## Os09g0503100, Os09g0503100 protein in Oryza sativa

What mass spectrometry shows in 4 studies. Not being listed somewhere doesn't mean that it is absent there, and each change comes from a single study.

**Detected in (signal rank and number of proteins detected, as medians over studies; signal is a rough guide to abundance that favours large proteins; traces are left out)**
• seed — no. 2200 of 6000 (1 study)
• leaf — no. 4200 of 7700 (4 studies, 2100 to 4200)

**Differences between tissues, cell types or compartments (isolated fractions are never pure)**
• seed vs leaf, in Oryza sativa: 2.3x higher (n=3)